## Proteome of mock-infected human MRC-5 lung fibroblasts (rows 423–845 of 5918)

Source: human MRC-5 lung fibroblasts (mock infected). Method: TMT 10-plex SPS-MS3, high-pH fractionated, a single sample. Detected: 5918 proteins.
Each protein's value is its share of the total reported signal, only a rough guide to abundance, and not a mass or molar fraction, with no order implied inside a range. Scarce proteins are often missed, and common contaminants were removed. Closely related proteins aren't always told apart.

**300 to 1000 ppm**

| gene name | protein |
| --- | --- |
| ABCC4 | ATP-binding cassette sub-family C member 4 |
| ABCE1 | ATP-binding cassette sub-family E member 1 |
| ABCF1 | ATP-binding cassette sub-family F member 1 |
| ACAA2 | 3-ketoacyl-CoA thiolase, mitochondrial |
| ACACA | Acetyl-CoA carboxylase 1 |
| ACADVL | Very long-chain specific acyl-CoA dehydrogenase, mitochondrial |
| ACIN1 | Apoptotic chromatin condensation inducer in the nucleus |
| ACTR1A | Alpha-centractin |
| ACTR2 | Actin-related protein 2 |
| ADAM9 | Disintegrin and metalloproteinase domain-containing protein 9 |
| ADAMTS1 | A disintegrin and metalloproteinase with thrombospondin motifs 1 |
| ADD1 | Alpha-adducin |
| ADSS2 | Adenylosuccinate synthetase isozyme 2 |
| AFG3L2 | Mitochondrial inner membrane m-AAA protease component AFG3L2 |
| AHCY | Adenosylhomocysteinase |
| AHCYL1 | S-adenosylhomocysteine hydrolase-like protein 1 |
| AK3 | GTP:AMP phosphotransferase AK3, mitochondrial |
| AKR1B1 | Aldo-keto reductase family 1 member B1 |
| ALDH2 | Aldehyde dehydrogenase, mitochondrial |
| ALDH9A1 | 4-trimethylaminobutyraldehyde dehydrogenase |
| ANKFY1 | Rabankyrin-5 |
| ANXA11 | Annexin A11 |
| ANXA7 | Annexin A7 |
| AP1B1 | AP-1 complex subunit beta-1 |
| AP2A2 | AP-2 complex subunit alpha-2 |
| ARFGAP3 | ADP-ribosylation factor GTPase-activating protein 3 |
| ARFGEF1 | Brefeldin A-inhibited guanine nucleotide-exchange protein 1 |
| ARHGAP1 | Rho GTPase-activating protein 1 |
| ARHGEF12 | Rho guanine nucleotide exchange factor 12 |
| ARPC2 | Actin-related protein 2/3 complex subunit 2 |
| ARPC5 | Actin-related protein 2/3 complex subunit 5 |
| ATAD3A | ATPase family AAA domain-containing protein 3A |
| ATL3 | Atlastin-3 |
| ATP5F1C | ATP synthase F(1) complex subunit gamma, mitochondrial |
| ATP6V1A | V-type proton ATPase catalytic subunit A |
| ATP6V1B2 | V-type proton ATPase subunit B, brain isoform |
| ATXN2L | Ataxin-2-like protein |
| BAG3 | BAG family molecular chaperone regulator 3 |
| BCLAF1 | Bcl-2-associated transcription factor 1 |
| BIRC6 | Dual E2 ubiquitin-conjugating enzyme/E3 ubiquitin-protein ligase BIRC6 |
| BSG | Basigin |
| CAP2 | Adenylyl cyclase-associated protein 2 |
| CAPZA1 | F-actin-capping protein subunit alpha-1 |
| CARS1 | Cysteine--tRNA ligase, cytoplasmic |
| CASK | Peripheral plasma membrane protein CASK |
| CD109 | CD109 antigen |
| CD2AP | CD2-associated protein |
| CDC37 | Hsp90 co-chaperone Cdc37 |
| CDC42 | Cell division control protein 42 homolog |
| CEP170 | Centrosomal protein of 170 kDa |
| CHD4 | Chromodomain-helicase-DNA-binding protein 4 |
| CHORDC1 | Cysteine and histidine-rich domain-containing protein 1 |
| CKB | Creatine kinase B-type |
| CLTB | Clathrin light chain B |
| CNDP2 | Cytosolic non-specific dipeptidase |
| CNN1 | Calponin-1 |
| CNOT1 | CCR4-NOT transcription complex subunit 1 |
| CNP | 2',3'-cyclic-nucleotide 3'-phosphodiesterase |
| CNTNAP1 | Contactin-associated protein 1 |
| COL3A1 | Collagen alpha-1(III) chain |
| COL6A2 | Collagen alpha-2(VI) chain |
| COLGALT1 | Procollagen galactosyltransferase 1 |
| COMT | Catechol O-methyltransferase |
| COPS2 | COP9 signalosome complex subunit 2 |
| CPD | Carboxypeptidase D |
| CRTAP | Cartilage-associated protein |
| CSPG4 | Chondroitin sulfate proteoglycan 4 |
| CUL1 | Cullin-1 |
| CUL3 | Cullin-3 |
| CUL5 | Cullin-5 |
| DBI | Acyl-CoA-binding protein |
| DCTN2 | Dynactin subunit 2 |
| DDX19A | ATP-dependent RNA helicase DDX19A |
| DDX39B | Spliceosome RNA helicase DDX39B |
| DDX5 | Probable ATP-dependent RNA helicase DDX5 |
| DGKA | Diacylglycerol kinase alpha |
| DHX15 | ATP-dependent RNA helicase DHX15 |
| DIAPH1 | Protein diaphanous homolog 1 |
| DLD | Dihydrolipoyl dehydrogenase, mitochondrial |
| DNAJC3 | DnaJ homolog subfamily C member 3 |
| DNAJC7 | DnaJ homolog subfamily C member 7 |
| DNM1L | Dynamin-1-like protein |
| DPP3 | Dipeptidyl peptidase 3 |
| DPP4 | Dipeptidyl peptidase 4 |
| DYNC1I2 | Cytoplasmic dynein 1 intermediate chain 2 |
| DYNC1LI1 | Cytoplasmic dynein 1 light intermediate chain 1 |
| DYNC1LI2 | Cytoplasmic dynein 1 light intermediate chain 2 |
| EDC4 | Enhancer of mRNA-decapping protein 4 |
| EGFR | Epidermal growth factor receptor |
| EIF2A | Eukaryotic translation initiation factor 2A |
| EIF2AK4 | eIF-2-alpha kinase GCN2 |
| EIF2S2 | Eukaryotic translation initiation factor 2 subunit 2 |
| EIF2S3 | Eukaryotic translation initiation factor 2 subunit 3 |
| EIF3B | Eukaryotic translation initiation factor 3 subunit B |
| EIF3F | Eukaryotic translation initiation factor 3 subunit F |
| EIF3M | Eukaryotic translation initiation factor 3 subunit M |
| EIF5 | Eukaryotic translation initiation factor 5 |
| EMC1 | ER membrane protein complex subunit 1 |
| EML4 | Echinoderm microtubule-associated protein-like 4 |
| ENAH | Protein enabled homolog |
| EPG5 | Ectopic P granules protein 5 homolog |
| EPS15L1 | Epidermal growth factor receptor substrate 15-like 1 |
| ERBIN | Erbin |
| ERLIN2 | Erlin-2 |
| ERP29 | Endoplasmic reticulum resident protein 29 |
| ESD | S-formylglutathione hydrolase |
| EXOC2 | Exocyst complex component 2 |
| EXOC4 | Exocyst complex component 4 |
| EXOC8 | Exocyst complex component 8 |
| FAM114A1 | Protein NOXP20 |
| FAM120A | Constitutive coactivator of PPAR-gamma-like protein 1 |
| FAM98A | Protein FAM98A |
| FARP1 | FERM, ARHGEF and pleckstrin domain-containing protein 1 |
| FBN1 | Fibrillin-1 |
| FBN2 | Fibrillin-2 |
| FH | Fumarate hydratase, mitochondrial |
| FHL1 | Four and a half LIM domains protein 1 |
| FKBP4 | Peptidyl-prolyl cis-trans isomerase FKBP4 |
| FKBP7 | Peptidyl-prolyl cis-trans isomerase FKBP7 |
| FKBP9 | Peptidyl-prolyl cis-trans isomerase FKBP9 |
| FLOT2 | Flotillin-2 |
| FUBP3 | Far upstream element-binding protein 3 |
| G3BP1 | Ras GTPase-activating protein-binding protein 1 |
| GALNT2 | Polypeptide N-acetylgalactosaminyltransferase 2 |
| GALNT5 | Polypeptide N-acetylgalactosaminyltransferase 5 |
| GIGYF2 | GRB10-interacting GYF protein 2 |
| GLO1 | Lactoylglutathione lyase |
| GLOD4 | Glyoxalase domain-containing protein 4 |
| GNAI2 | Guanine nucleotide-binding protein G(i) subunit alpha-2 |
| GPC1 | Glypican-1 |
| GSS | Glutathione synthetase |
| GSTM2 | Glutathione S-transferase Mu 2 |
| GSTM3 | Glutathione S-transferase Mu 3 |
| H1-5 | Histone H1.5 |
| H3-3A | Histone H3.3 |
| HARS1 | Histidine--tRNA ligase, cytoplasmic |
| HBS1L | HBS1-like protein |
| HDGF | Hepatoma-derived growth factor |
| HECTD1 | E3 ubiquitin-protein ligase HECTD1 |
| HERC4 | Probable E3 ubiquitin-protein ligase HERC4 |
| HGS | Hepatocyte growth factor-regulated tyrosine kinase substrate |
| HIP1 | Huntingtin-interacting protein 1 |
| HK2 | Hexokinase-2 |
| HLA-A | HLA class I histocompatibility antigen, A alpha chain |
| HM13 | Signal peptide peptidase |
| HMGA1 | High mobility group protein HMG-I/HMG-Y |
| HNRNPL | Heterogeneous nuclear ribonucleoprotein L |
| HNRNPR | Heterogeneous nuclear ribonucleoprotein R |
| HNRNPUL1 | Heterogeneous nuclear ribonucleoprotein U-like protein 1 |
| HOOK3 | Protein Hook homolog 3 |
| HP1BP3 | Heterochromatin protein 1-binding protein 3 |
| HSPA2 | Heat shock-related 70 kDa protein 2 |
| HSPG2 | Basement membrane-specific heparan sulfate proteoglycan core protein |
| IARS2 | Isoleucine--tRNA ligase, mitochondrial |
| IDE | Insulin-degrading enzyme |
| IDH2 | Isocitrate dehydrogenase [NADP], mitochondrial |
| IFI16 | Gamma-interferon-inducible protein 16 |
| IGF2BP1 | Insulin-like growth factor 2 mRNA-binding protein 1 |
| IGFBP5 | Insulin-like growth factor-binding protein 5 |
| IKBIP | Inhibitor of nuclear factor kappa-B kinase-interacting protein |
| IPO9 | Importin-9 |
| IRAG1 | Inositol 1,4,5-triphosphate receptor associated 1 |
| JCAD | Junctional cadherin 5-associated protein |
| KHSRP | Far upstream element-binding protein 2 |
| KYAT3 | Kynurenine--oxoglutarate transaminase 3 |
| LAMB2 | Laminin subunit beta-2 |
| LETM1 | Mitochondrial proton/calcium exchanger protein |
| LMNB2 | Lamin-B2 |
| LRPAP1 | Alpha-2-macroglobulin receptor-associated protein |
| LRRC59 | Leucine-rich repeat-containing protein 59 |
| LTBP1 | Latent-transforming growth factor beta-binding protein 1 |
| MAGED2 | Melanoma-associated antigen D2 |
| MAN2A1 | Alpha-mannosidase 2 |
| MAP2K2 | Dual specificity mitogen-activated protein kinase kinase 2 |
| MAPK1 | Mitogen-activated protein kinase 1 |
| MAPRE1 | Microtubule-associated protein RP/EB family member 1 |
| MAT2A | S-adenosylmethionine synthase isoform type-2 |
| MYBBP1A | Myb-binding protein 1A |
| MYDGF | Myeloid-derived growth factor |
| MYO5A | Unconventional myosin-Va |
| NAP1L4 | Nucleosome assembly protein 1-like 4 |
| NBAS | NBAS subunit of NRZ tethering complex |
| NCK1 | SH2/SH3 adapter protein NCK1 |
| NCKAP1 | Nck-associated protein 1 |
| NEK9 | Serine/threonine-protein kinase Nek9 |
| NF1 | Neurofibromin |
| NIT2 | Omega-amidase NIT2 |
| NMT1 | Glycylpeptide N-tetradecanoyltransferase 1 |
| NPTN | Neuroplastin |
| NQO1 | NAD(P)H dehydrogenase [quinone] 1 |
| NSUN2 | RNA cytosine C(5)-methyltransferase NSUN2 |
| NUCB1 | Nucleobindin-1 |
| NUP214 | Nuclear pore complex protein Nup214 |
| NUP93 | Nuclear pore complex protein Nup93 |
| OGDH | 2-oxoglutarate dehydrogenase complex component E1 |
| OPTN | Optineurin |
| OXCT1 | Succinyl-CoA:3-ketoacid coenzyme A transferase 1, mitochondrial |
| P3H1 | Prolyl 3-hydroxylase 1 |
| PAFAH1B1 | Platelet-activating factor acetylhydrolase IB subunit beta |
| PAICS | Bifunctional phosphoribosylaminoimidazole carboxylase/phosphoribosylaminoimidazole succinocarboxamide synthetase |
| PAK2 | Serine/threonine-protein kinase PAK 2 |
| PAPSS2 | Bifunctional 3'-phosphoadenosine 5'-phosphosulfate synthase 2 |
| PARVA | Alpha-parvin |
| PCNA | Proliferating cell nuclear antigen |
| PDLIM5 | PDZ and LIM domain protein 5 |
| PEA15 | Astrocytic phosphoprotein PEA-15 |
| PEBP1 | Phosphatidylethanolamine-binding protein 1 |
| PFKL | ATP-dependent 6-phosphofructokinase, liver type |
| PFKM | ATP-dependent 6-phosphofructokinase, muscle type |
| PGM1 | Phosphoglucomutase-1 |
| PGM3 | Phosphoacetylglucosamine mutase |
| PHB2 | Prohibitin-2 |
| PHGDH | D-3-phosphoglycerate dehydrogenase |
| PHLDB1 | Pleckstrin homology-like domain family B member 1 |
| PHPT1 | 14 kDa phosphohistidine phosphatase |
| PITPNA | Phosphatidylinositol transfer protein alpha isoform |
| PITPNB | Phosphatidylinositol transfer protein beta isoform |
| PLAA | Phospholipase A-2-activating protein |
| PLAT | Tissue-type plasminogen activator |
| PLCG1 | 1-phosphatidylinositol 4,5-bisphosphate phosphodiesterase gamma-1 |
| PLOD2 | Procollagen-lysine,2-oxoglutarate 5-dioxygenase 2 |
| PLOD3 | Multifunctional procollagen lysine hydroxylase and glycosyltransferase LH3 |
| POFUT2 | GDP-fucose protein O-fucosyltransferase 2 |
| POR | NADPH--cytochrome P450 reductase |
| PPFIBP1 | Liprin-beta-1 |
| PPP1CA | Serine/threonine-protein phosphatase PP1-alpha catalytic subunit |
| PRDX2 | Peroxiredoxin-2 |
| PRDX5 | Peroxiredoxin-5, mitochondrial |
| PSMA1 | Proteasome subunit alpha type-1 |
| PSMA3 | Proteasome subunit alpha type-3 |
| PSMA4 | Proteasome subunit alpha type-4 |
| PSMA5 | Proteasome subunit alpha type-5 |
| PSMA7 | Proteasome subunit alpha type-7 |
| PSMC4 | 26S proteasome regulatory subunit 6B |
| PSMD11 | 26S proteasome non-ATPase regulatory subunit 11 |
| PSMD6 | 26S proteasome non-ATPase regulatory subunit 6 |
| PTGR1 | Prostaglandin reductase 1 |
| PTK7 | Inactive tyrosine-protein kinase 7 |
| PTPN1 | Tyrosine-protein phosphatase non-receptor type 1 |
| PTPN23 | Tyrosine-protein phosphatase non-receptor type 23 |
| PXDN | Peroxidasin homolog |
| PYGL | Glycogen phosphorylase, liver form |
| RAB3B | Ras-related protein Rab-3B |
| RAB3GAP1 | Rab3 GTPase-activating protein catalytic subunit |
| RAB3GAP2 | Rab3 GTPase-activating protein non-catalytic subunit |
| RAB7A | Ras-related protein Rab-7a |
| RABGAP1 | Rab GTPase-activating protein 1 |
| RAC1 | Ras-related C3 botulinum toxin substrate 1 |
| RACK1 | Small ribosomal subunit protein RACK1 |
| RAD50 | DNA repair protein RAD50 |
| RAP1B | Ras-related protein Rap-1b |
| RBM14 | RNA-binding protein 14 |
| RBMX | RNA-binding motif protein, X chromosome |
| RIC8A | Chaperone Ric-8A |
| RIPK1 | Receptor-interacting serine/threonine-protein kinase 1 |
| RO60 | RNA-binding protein RO60 |
| ROCK1 | Rho-associated protein kinase 1 |
| RPL13 | Large ribosomal subunit protein eL13 |
| RPL14 | Large ribosomal subunit protein eL14 |
| RPL15 | Large ribosomal subunit protein eL15 |
| RPL21 | Large ribosomal subunit protein eL21 |
| RPL23A | Large ribosomal subunit protein uL23 |
| RPL27 | Large ribosomal subunit protein eL27 |
| RPL28 | Large ribosomal subunit protein eL28 |
| RPL31 | Large ribosomal subunit protein eL31 |
| RPL8 | Large ribosomal subunit protein uL2 |
| RPS16 | Small ribosomal subunit protein uS9 |
| RPS24 | Small ribosomal subunit protein eS24 |
| RPS6 | Small ribosomal subunit protein eS6 |
| RPS9 | Small ribosomal subunit protein uS4 |
| RRAS | Ras-related protein R-Ras |
| RSU1 | Ras suppressor protein 1 |
| RUVBL2 | RuvB-like 2 |
| SACS | Sacsin |
| SAE1 | SUMO-activating enzyme subunit 1 |
| SCRN1 | Secernin-1 |
| SDHA | Succinate dehydrogenase [ubiquinone] flavoprotein subunit, mitochondrial |
| SEC22B | Vesicle-trafficking protein SEC22b |
| SEC24C | Protein transport protein Sec24C |
| SELENBP1 | Methanethiol oxidase |
| SF3A1 | Splicing factor 3A subunit 1 |
| SF3B2 | Splicing factor 3B subunit 2 |
| SF3B3 | Splicing factor 3B subunit 3 |
| SH3BGRL3 | SH3 domain-binding glutamic acid-rich-like protein 3 |
| SH3BP4 | SH3 domain-binding protein 4 |
| SH3GL1 | Endophilin-A2 |
| SHROOM3 | Protein Shroom3 |
| SKIC2 | Superkiller complex protein 2 |
| SLC12A4 | Solute carrier family 12 member 4 |
| SLC25A3 | Solute carrier family 25 member 3 |
| SLK | STE20-like serine/threonine-protein kinase |
| SMCHD1 | Structural maintenance of chromosomes flexible hinge domain-containing protein 1 |
| SMS | Spermine synthase |
| SNRNP70 | U1 small nuclear ribonucleoprotein 70 kDa |
| SNTB2 | Beta-2-syntrophin |
| SNX9 | Sorting nexin-9 |
| SPATS2L | SPATS2-like protein |
| SPECC1L | Cytospin-A |
| SQOR | Sulfide:quinone oxidoreductase, mitochondrial |
| SRP54 | Signal recognition particle subunit SRP54 |
| SRP68 | Signal recognition particle subunit SRP68 |
| SRP72 | Signal recognition particle subunit SRP72 |
| SRPRA | Signal recognition particle receptor subunit alpha |
| SRRT | Serrate RNA effector molecule homolog |
| STAT3 | Signal transducer and activator of transcription 3 |
| STK10 | Serine/threonine-protein kinase 10 |
| STMN1 | Stathmin |
| STRAP | Serine-threonine kinase receptor-associated protein |
| STT3A | Dolichyl-diphosphooligosaccharide--protein glycosyltransferase subunit STT3A |
| STUB1 | E3 ubiquitin-protein ligase CHIP |
| STXBP1 | Syntaxin-binding protein 1 |
| STXBP3 | Syntaxin-binding protein 3 |
| SUB1 | Activated RNA polymerase II transcriptional coactivator p15 |
| SUCLG2 | Succinate--CoA ligase [GDP-forming] subunit beta, mitochondrial |
| SWAP70 | Switch-associated protein 70 |
| SYNPO2 | Synaptopodin-2 |
| TAOK3 | Serine/threonine-protein kinase TAO3 |
| TFRC | Transferrin receptor protein 1 |
| TGFBI | Transforming growth factor-beta-induced protein ig-h3 |
| TMOD3 | Tropomodulin-3 |
| TNFRSF11B | Tumor necrosis factor receptor superfamily member 11B |
| TNPO1 | Transportin-1 |
| TNS3 | Tensin-3 |
| TOMM70 | Mitochondrial import receptor subunit TOM70 |
| TOP1 | DNA topoisomerase 1 |
| TOR1AIP1 | Torsin-1A-interacting protein 1 |
| TRIM25 | E3 ubiquitin/ISG15 ligase TRIM25 |
| TRIP12 | E3 ubiquitin-protein ligase TRIP12 |
| TRIP6 | Thyroid receptor-interacting protein 6 |
| TUBB4B | Tubulin beta-4B chain |
| UBA2 | SUMO-activating enzyme subunit 2 |
| UBAP2L | Ubiquitin-associated protein 2-like |
| UFL1 | E3 UFM1-protein ligase 1 |
| UGP2 | UTP--glucose-1-phosphate uridylyltransferase |
| UPF1 | Regulator of nonsense transcripts 1 |
| USP14 | Ubiquitin carboxyl-terminal hydrolase 14 |
| USP24 | Ubiquitin carboxyl-terminal hydrolase 24 |
| USP47 | Ubiquitin carboxyl-terminal hydrolase 47 |
| USP5 | Ubiquitin carboxyl-terminal hydrolase 5 |
| VAT1L | Synaptic vesicle membrane protein VAT-1 homolog-like |
| VBP1 | Prefoldin subunit 3 |
| VDAC1 | Non-selective voltage-gated ion channel VDAC1 |
| VDAC2 | Non-selective voltage-gated ion channel VDAC2 |
| VPS13C | Intermembrane lipid transfer protein VPS13C |
| VPS26A | Vacuolar protein sorting-associated protein 26A |
| WASHC2C | WASH complex subunit 2C |
| WASHC5 | WASH complex subunit 5 |
| WDR44 | WD repeat-containing protein 44 |
| WFS1 | Wolframin |
| XPNPEP1 | Xaa-Pro aminopeptidase 1 |
| XPO7 | Exportin-7 |
| YWHAG | 14-3-3 protein gamma |
| ZC3H7B | Zinc finger CCCH domain-containing protein 7B |

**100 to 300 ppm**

| gene | description |
| --- | --- |
| ACAP2 | Arf-GAP with coiled-coil, ANK repeat and PH domain-containing protein 2 |
| ADAM10 | Disintegrin and metalloproteinase domain-containing protein 10 |
| APMAP | Adipocyte plasma membrane-associated protein |
| ARMC9 | LisH domain-containing protein ARMC9 |
| BIN1 | Myc box-dependent-interacting protein 1 |
| BTF3 | Transcription factor BTF3 |
| CCDC50 | Coiled-coil domain-containing protein 50 |
| CCDC88A | Girdin |
| CD63 | CD63 antigen |
| CSRP2 | Cysteine and glycine-rich protein 2 |
| CTPS1 | CTP synthase 1 |
| CYB5R1 | NADH-cytochrome b5 reductase 1 |
| DECR1 | 2,4-dienoyl-CoA reductase [(3E)-enoyl-CoA-producing], mitochondrial |
| DNAJA2 | DnaJ homolog subfamily A member 2 |
| ECHS1 | Enoyl-CoA hydratase, mitochondrial |
| EFTUD2 | 116 kDa U5 small nuclear ribonucleoprotein component |
| EIF2S1 | Eukaryotic translation initiation factor 2 subunit 1 |
| EPHA2 | Ephrin type-A receptor 2 |
| ERAP1 | Endoplasmic reticulum aminopeptidase 1 |
| ETF1 | Eukaryotic peptide chain release factor subunit 1 |
| EXOC1 | Exocyst complex component 1 |
| FGL2 | Fibroleukin |
| GLRX3 | Glutaredoxin-3 |
| GMPS | GMP synthase [glutamine-hydrolyzing] |
| GNA11 | Guanine nucleotide-binding protein subunit alpha-11 |
| HNRNPA1 | Heterogeneous nuclear ribonucleoprotein A1 |
| IGF2BP3 | Insulin-like growth factor 2 mRNA-binding protein 3 |
| KARS1 | Lysine--tRNA ligase |
| LIMS1 | LIM and senescent cell antigen-like-containing domain protein 1 |
| MCAM | Cell surface glycoprotein MUC18 |
| MTDH | Protein LYRIC |
| MTHFD1L | Monofunctional C1-tetrahydrofolate synthase, mitochondrial |
| MTOR | Serine/threonine-protein kinase mTOR |
| NAPG | Gamma-soluble NSF attachment protein |
| NASP | Nuclear autoantigenic sperm protein |
| OSBPL8 | Oxysterol-binding protein-related protein 8 |
| P3H2 | Prolyl 3-hydroxylase 2 |
| P4HA2 | Prolyl 4-hydroxylase subunit alpha-2 |
| PABPC4 | Polyadenylate-binding protein 4 |
| PLXNA3 | Plexin-A3 |
| POGLUT3 | Protein O-glucosyltransferase 3 |
| PRKAR1A | cAMP-dependent protein kinase type I-alpha regulatory subunit |
| PRKCA | Protein kinase C alpha type |
| PRMT1 | Protein arginine N-methyltransferase 1 |
| PRMT5 | Protein arginine N-methyltransferase 5 |
| PTPRK | Receptor-type tyrosine-protein phosphatase kappa |
| RAB14 | Ras-related protein Rab-14 |
| RABEP1 | Rab GTPase-binding effector protein 1 |
| RPAP3 | RNA polymerase II-associated protein 3 |
| RPL18A | Large ribosomal subunit protein eL20 |
| RPL9 | Large ribosomal subunit protein uL6 |
| RPLP2 | Large ribosomal subunit protein P2 |
| RPS12 | Small ribosomal subunit protein eS12 |
| RPS15A | Small ribosomal subunit protein uS8 |
| RSL1D1 | Ribosomal L1 domain-containing protein 1 |
| SCFD1 | Sec1 family domain-containing protein 1 |
| SET | Protein SET |
| SH3PXD2B | SH3 and PX domain-containing protein 2B |
| SHMT2 | Serine hydroxymethyltransferase, mitochondrial |
| SLFN5 | Schlafen family member 5 |
| SUGT1 | Protein SGT1 homolog |
| TBC1D9B | TBC1 domain family member 9B |
| TCAF1 | TRPM8 channel-associated factor 1 |
| TFG | Protein TFG |
| UBE4B | Ubiquitin conjugation factor E4 B |
| UGGT2 | UDP-glucose:glycoprotein glucosyltransferase 2 |
| USP15 | Ubiquitin carboxyl-terminal hydrolase 15 |
| USP7 | Ubiquitin carboxyl-terminal hydrolase 7 |
| VPS18 | Vacuolar protein sorting-associated protein 18 homolog |
| YLPM1 | YLP motif-containing protein 1 |